Title: PHB2 (Prohibitin-2) in Gallus gallus

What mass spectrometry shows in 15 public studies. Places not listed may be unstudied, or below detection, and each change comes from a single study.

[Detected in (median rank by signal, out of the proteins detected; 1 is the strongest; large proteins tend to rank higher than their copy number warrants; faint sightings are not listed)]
  chondrogenic micromass culture; #170 of 5900 (1 study)
  DF-1 cells; #130 of 2800 (1 study)
  DT40 cells; #180 of 5100 (2 studies, 150 to 210)
  midbrain; #220 of 5800 (1 study)
  DF-1 cells (Gallus gallus with Infectious bursal disease virus); #190 of 2900 (1 study)
  brain; #340 of 6300 (1 study)
  liver; #280 of 3300 (2 studies, 140 to 410)
  breast muscle; #400 of 1300 (1 study)
  embryonic fibroblasts; #630 of 2300 (1 study)
  bursa of Fabricius (Gallus gallus with Reticuloendotheliosis virus); #1000 of 5600 (1 study)
  skeletal muscle; #640 of 1000 (1 study)
  upper beak epithelium; #870 of 1500 (1 study)
  egg tooth; #960 of 1400 (1 study)

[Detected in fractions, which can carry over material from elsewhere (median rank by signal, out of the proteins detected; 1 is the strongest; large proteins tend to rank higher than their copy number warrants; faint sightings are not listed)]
  inner ear, stereocilia-enriched extract; #72 of 850 (1 study)
  pectoralis major muscle, sarcoplasmic reticulum; #110 of 1700 (1 study)
  DT40 cells, chromatin; #1500 of 5700 (1 study)

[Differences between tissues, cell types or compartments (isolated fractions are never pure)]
  migrasomes (trypsin) vs cell body [Gallus gallus embryo cells]: 1.9× higher (n=2)